## Rattus norvegicus Lcat – Phosphatidylcholine-sterol acyltransferase [P18424]

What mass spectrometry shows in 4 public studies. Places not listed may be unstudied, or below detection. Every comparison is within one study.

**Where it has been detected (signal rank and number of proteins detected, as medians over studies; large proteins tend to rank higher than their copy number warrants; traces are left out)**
• blood plasma  no. 180 of 670 (2 studies, 160 to 200)
• liver  no. 2900 of 5900 (2 studies, 2200 to 3600)

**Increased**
• lung tissue of rats | 3 h after oleic acid vs before treatment | 4.4× (n=3)
• lung tissue of rats | 6 h after oleic acid vs before treatment | 3× (n=3)